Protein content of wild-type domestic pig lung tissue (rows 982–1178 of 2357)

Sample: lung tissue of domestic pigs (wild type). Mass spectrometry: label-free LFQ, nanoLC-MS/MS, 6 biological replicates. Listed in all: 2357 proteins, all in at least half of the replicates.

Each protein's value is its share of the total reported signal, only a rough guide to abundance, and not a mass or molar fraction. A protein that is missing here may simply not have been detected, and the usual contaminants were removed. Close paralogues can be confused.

SNX5 (sorting nexin-5 isoform X1): 89 ppm; PSMD6 (26S proteasome non-ATPase regulatory subunit 6): 89 ppm; EML4 (echinoderm microtubule-associated protein-like 4 isoform X4): 89 ppm; AK1 (Adenylate kinase isoenzyme 1): 88 ppm; RRM1 (ribonucleoside-diphosphate reductase large subunit): 88 ppm; CAPRIN1 (caprin-1): 88 ppm; EML2 (echinoderm microtubule-associated protein-like 2 isoform X4): 88 ppm; CAVIN3 (protein kinase C delta-binding protein): 88 ppm; SNRNP70 (U1 small nuclear ribonucleoprotein 70 kDa): 88 ppm; RAB18 (ras-related protein Rab-18 isoform X1): 87 ppm; PMAP23 (Antibacterial peptide PMAP-23): 87 ppm; EIF3L (eukaryotic translation initiation factor 3 subunit L isoform X1): 87 ppm; MACROH2A2 (core histone macro-H2A.2): 87 ppm; ALCAM (CD166 antigen isoform X2): 86 ppm; CTSC (dipeptidyl peptidase 1 isoform X1): 86 ppm; DLST (Dihydrolipoyllysine-residue succinyltransferase component of 2-oxoglutarate dehydrogenase complex, mitochondrial): 86 ppm; MAP2K2 (dual specificity mitogen-activated protein kinase kinase 2): 86 ppm; SEPTIN4 (septin-4 isoform X4): 85 ppm; PAFAH1B2 (platelet-activating factor acetylhydrolase IB subunit beta): 85 ppm; RPL27 (Large ribosomal subunit protein eL27): 84 ppm; OSTF1 (Osteoclast-stimulating factor 1): 84 ppm; SAE1 (SUMO-activating enzyme subunit 1 isoform X1): 84 ppm.
MYO1D (unconventional myosin-Id isoform X3): 84 ppm; UBA2 (SUMO-activating enzyme subunit 2): 84 ppm; HOPX (Homeodomain-only protein): 84 ppm; H3-3A (Histone H3.3): 84 ppm, detected in 5 of 6; NUCB1 (nucleobindin-1 precursor): 84 ppm; SUSD2 (sushi domain-containing protein 2 isoform X2): 83 ppm; SNX6 (sorting nexin-6): 83 ppm; PRKACB (cAMP-dependent protein kinase catalytic subunit beta isoform X6): 83 ppm; COPS6 (COP9 signalosome complex subunit 6): 83 ppm; AP1B1 (AP-1 complex subunit beta-1 isoform X4): 83 ppm; ELOC (elongin-C): 83 ppm; METTL7A (methyltransferase-like protein 7A): 83 ppm; FARSB (phenylalanine--tRNA ligase beta subunit isoform X1): 83 ppm; ACADVL (very long-chain specific acyl-CoA dehydrogenase, mitochondrial isoform X3): 83 ppm; TBCA (tubulin-specific chaperone A): 83 ppm; ATP2A2 (Sarcoplasmic/endoplasmic reticulum calcium ATPase 2): 82 ppm, detected in 5 of 6; EIF3E (eukaryotic translation initiation factor 3 subunit E): 82 ppm; ETHE1 (persulfide dioxygenase ETHE1, mitochondrial): 82 ppm; RPL9 (60S ribosomal protein L9 isoform X1): 82 ppm; RPS2 (40S ribosomal protein S2): 82 ppm; PSMD3 (26S proteasome non-ATPase regulatory subunit 3): 81 ppm; RPL4 (60S ribosomal protein L4): 81 ppm.
MANF (mesencephalic astrocyte-derived neurotrophic factor precursor): 81 ppm; AHCYL1 (adenosylhomocysteinase 2 isoform X1): 81 ppm; RPS8 (40S ribosomal protein S8): 81 ppm; HIP1 (huntingtin-interacting protein 1): 80 ppm; ENTPD1 (Ectonucleoside triphosphate diphosphohydrolase 1): 80 ppm; ARHGEF17 (rho guanine nucleotide exchange factor 17): 80 ppm, detected in 4 of 6; NDUFV1 (NADH dehydrogenase [ubiquinone] flavoprotein 1, mitochondrial): 80 ppm; PSMB7 (Proteasome subunit beta type-7): 80 ppm; APEH (Acylamino-acid-releasing enzyme): 80 ppm; PLCD1 (1-phosphatidylinositol 4,5-bisphosphate phosphodiesterase delta-1): 79 ppm; SLC25A6 (ADP/ATP translocase 3): 79 ppm; LSM6 (U6 snRNA-associated Sm-like protein LSm6 isoform X2): 79 ppm; ALDH1L2 (mitochondrial 10-formyltetrahydrofolate dehydrogenase): 78 ppm; CEP192 (centrosomal protein of 192 kDa): 78 ppm; NEBL (nebulette isoform X11): 78 ppm; AP3B1 (AP-3 complex subunit beta-1): 78 ppm; EIF3H (eukaryotic translation initiation factor 3 subunit H isoform X2): 78 ppm; SH3GLB1 (endophilin-B1): 77 ppm; BCLAF1 (bcl-2-associated transcription factor 1 isoform X4): 77 ppm; PNP (purine nucleoside phosphorylase isoform X3): 77 ppm; PTK7 (inactive tyrosine-protein kinase 7): 77 ppm; RPS4X (40S ribosomal protein S4, X isoform): 77 ppm.
GSPT1 (eukaryotic peptide chain release factor GTP-binding subunit ERF3A isoform X2): 77 ppm; ECHDC1 (ethylmalonyl-CoA decarboxylase isoform X1): 77 ppm; TPP2 (tripeptidyl-peptidase 2 isoform X7): 76 ppm; LOC100154081 (protein NipSnap homolog 3A): 76 ppm; KIAA1217 (sickle tail protein homolog): 76 ppm; DYNC1LI2 (cytoplasmic dynein 1 light intermediate chain 2): 76 ppm; STMN1 (Stathmin): 76 ppm; ASAH1 (acid ceramidase): 76 ppm; SPON1 (spondin-1): 76 ppm; SPAG9 (C-Jun-amino-terminal kinase-interacting protein 4 isoform X6): 76 ppm; SSRP1 (FACT complex subunit SSRP1 isoform X2): 76 ppm; SH3GLB2 (endophilin-B2 isoform X11): 76 ppm; HSD17B4 (peroxisomal multifunctional enzyme type 2): 76 ppm; SERPINB9 (serpin B9): 76 ppm; BLMH (bleomycin hydrolase): 75 ppm; CD93 (complement component C1q receptor precursor): 75 ppm; QKI (KH domain-containing RNA-binding protein QKI): 75 ppm; HDAC2 (histone deacetylase 2): 75 ppm; FAH (fumarylacetoacetase): 75 ppm; FLOT1 (Flotillin-1): 75 ppm; DBN1 (drebrin isoform X3): 75 ppm; PRKAR2B (cAMP-dependent protein kinase type II-beta regulatory subunit): 75 ppm.
COPZ1 (coatomer subunit zeta-1 isoform X2): 75 ppm; NEDD8: 75 ppm; GUSB (Beta-glucuronidase): 74 ppm; KPNA3 (importin subunit alpha-4): 74 ppm; PSMD9 (26S proteasome non-ATPase regulatory subunit 9): 74 ppm; PSMC1 (26S proteasome regulatory subunit 4): 74 ppm; MMRN2 (multimerin-2): 74 ppm; RPS27L (40S ribosomal protein S27-like): 73 ppm; LIN7C (protein lin-7 homolog C): 73 ppm; AIMP1 (aminoacyl tRNA synthase complex-interacting multifunctional protein 1 isoform X1): 73 ppm; CNPY2 (protein canopy homolog 2 isoform X1): 73 ppm; RPL3 (Large ribosomal subunit protein uL3): 73 ppm; ACADL (Long-chain specific acyl-CoA dehydrogenase, mitochondrial): 73 ppm; DCPS (m7GpppX diphosphatase): 72 ppm; ASRGL1 (isoaspartyl peptidase/L-asparaginase isoform X2): 72 ppm; U2AF1 (splicing factor U2AF 35 kDa subunit isoform X2): 72 ppm; HINT2 (histidine triad nucleotide-binding protein 2, mitochondrial isoform 1 precursor): 72 ppm; SNRNP40 (U5 small nuclear ribonucleoprotein 40 kDa protein): 72 ppm; CTSZ (cathepsin Z precursor): 72 ppm; PSMD8 (26S proteasome non-ATPase regulatory subunit 8): 72 ppm; SUGT1 (protein SGT1 homolog): 72 ppm; RPRD1B (regulation of nuclear pre-mRNA domain-containing protein 1B isoform X2): 72 ppm.
RPS11 (40S ribosomal protein S11): 72 ppm; HSD11B1 (corticosteroid 11-beta-dehydrogenase isozyme 1 isoform 2): 71 ppm; NNT (NAD(P) transhydrogenase, mitochondrial isoform X1): 71 ppm; RGN (Regucalcin): 71 ppm; PCNA (proliferating cell nuclear antigen): 71 ppm; SFXN3 (sideroflexin-3): 71 ppm; SERPING1 (plasma protease C1 inhibitor precursor): 71 ppm; CAD (CAD protein): 70 ppm; CZIB (UPF0587 protein C1orf123 homolog): 70 ppm; CSNK2A1 (casein kinase II subunit alpha): 70 ppm; LMAN1 (protein ERGIC-53): 70 ppm; CPSF6 (cleavage and polyadenylation specificity factor subunit 6 isoform X4): 70 ppm; MCAM (cell surface glycoprotein MUC18 isoform X4): 70 ppm; ATP5PF (ATP synthase-coupling factor 6, mitochondrial): 70 ppm; ERO1A (ERO1-like protein alpha): 70 ppm; LAMB3 (laminin subunit beta-3): 70 ppm; CD9 (CD9 antigen): 70 ppm; DPP4 (Dipeptidyl peptidase 4): 70 ppm; PTK2 (focal adhesion kinase 1 isoform X1): 69 ppm; FIS1 (mitochondrial fission 1 protein): 69 ppm; DYNC1LI1 (cytoplasmic dynein 1 light intermediate chain 1): 69 ppm; GLRX3 (glutaredoxin-3): 69 ppm.
GMDS (GDP-mannose 4,6 dehydratase isoform X1): 69 ppm; PFKP (ATP-dependent 6-phosphofructokinase, platelet type): 69 ppm; GMPPB (mannose-1-phosphate guanyltransferase beta): 69 ppm; LYVE1 (lymphatic vessel endothelial hyaluronic acid receptor 1 isoform X2): 69 ppm; GRHPR (glyoxylate reductase/hydroxypyruvate reductase): 69 ppm; FKBP2 (peptidyl-prolyl cis-trans isomerase FKBP2 isoform X2): 69 ppm; A1BG (alpha-1B-glycoprotein): 69 ppm; HSPH1 (heat shock protein 105 kDa): 69 ppm; UFM1 (ubiquitin-fold modifier 1 isoform X2): 69 ppm; DNAJA1 (dnaJ homolog subfamily A member 1 isoform X1): 68 ppm; TKFC (triokinase/FMN cyclase): 68 ppm; PPP1R7 (protein phosphatase 1 regulatory subunit 7): 68 ppm; PDLIM2 (PDZ and LIM domain protein 2): 68 ppm; JCHAIN (immunoglobulin J chain): 68 ppm, detected in 3 of 6; CRYL1 (lambda-crystallin homolog isoform X2): 67 ppm; LONP1 (lon protease homolog, mitochondrial): 67 ppm; RPS18 (Small ribosomal subunit protein uS13): 67 ppm; LMAN2 (vesicular integral-membrane protein VIP36 isoform X1): 67 ppm; RPS5 (40S ribosomal protein S5): 67 ppm; POSTN (periostin isoform X2): 67 ppm; NARS1 (asparagine--tRNA ligase, cytoplasmic isoform X1): 67 ppm; BST1 (ADP-ribosyl cyclase/cyclic ADP-ribose hydrolase 2): 67 ppm.
CBX5 (chromobox protein homolog 5): 67 ppm; DLG1 (disks large homolog 1 isoform X1): 67 ppm; EPHX1 (Epoxide hydrolase 1): 66 ppm, detected in 4 of 6; LARS1 (leucine--tRNA ligase, cytoplasmic): 66 ppm; MYDGF (myeloid-derived growth factor): 66 ppm; ALOX15 (Polyunsaturated fatty acid lipoxygenase ALOX15): 66 ppm; VARS1 (valine--tRNA ligase): 66 ppm; LOC100522678 (cytochrome b-c1 complex subunit Rieske, mitochondrial): 66 ppm; SNX9 (sorting nexin-9 isoform X2): 66 ppm; PRXL2A (redox-regulatory protein FAM213A isoform X3): 66 ppm; DDAH1 (N(G),N(G)-dimethylarginine dimethylaminohydrolase 1 isoform X1): 66 ppm; CDV3 (protein CDV3 homolog): 66 ppm; LSM2 (U6 snRNA-associated Sm-like protein LSm2): 66 ppm; CD81 (CD81 antigen): 65 ppm, detected in 5 of 6; SUN2 (SUN domain-containing protein 2 isoform X1): 65 ppm, detected in 5 of 6; ACAA2 (3-ketoacyl-CoA thiolase, mitochondrial): 65 ppm; PICALM (phosphatidylinositol-binding clathrin assembly protein isoform X22): 65 ppm; APIP (methylthioribulose-1-phosphate dehydratase): 65 ppm; SERPINB10 (serpin B10): 65 ppm; AHSA1 (activator of 90 kDa heat shock protein ATPase homolog 1): 65 ppm; VTA1 (vacuolar protein sorting-associated protein VTA1 homolog isoform X1): 64 ppm; C12H17orf49 (chromatin complexes subunit BAP18 isoform X2): 64 ppm.
ACY1 (Aminoacylase-1): 64 ppm; LAMA3 (laminin subunit alpha-3 isoform X1): 64 ppm; DNPEP (aspartyl aminopeptidase): 64 ppm; NDRG2 (protein NDRG2 isoform X2): 64 ppm; PPM1F (protein phosphatase 1F isoform X1): 64 ppm; SGTA (small glutamine-rich tetratricopeptide repeat-containing protein alpha isoform X1): 64 ppm; PTPA (serine/threonine-protein phosphatase 2A activator isoform X2): 64 ppm; CHCHD2 (coiled-coil-helix-coiled-coil-helix domain-containing protein 2): 64 ppm; RRAS (ras-related protein R-Ras): 64 ppm; EIF3K (eukaryotic translation initiation factor 3 subunit K isoform X2): 63 ppm; PHGDH (D-3-phosphoglycerate dehydrogenase): 63 ppm; SFTPC (pulmonary surfactant-associated protein C): 63 ppm; PPP2R2A (Serine/threonine-protein phosphatase 2A 55 kDa regulatory subunit B alpha isoform): 63 ppm; RAD21 (double-strand-break repair protein rad21 homolog): 63 ppm; TARS1 (threonine--tRNA ligase, cytoplasmic): 63 ppm; CFD (Complement factor D): 63 ppm; SKP1 (S-phase kinase-associated protein 1): 62 ppm; C1QBP (complement component 1 Q subcomponent-binding protein, mitochondrial): 62 ppm; IVD (isovaleryl-CoA dehydrogenase, mitochondrial): 62 ppm; RCN2 (reticulocalbin-2 isoform X2): 62 ppm; ISOC1 (isochorismatase domain-containing protein 1): 62 ppm.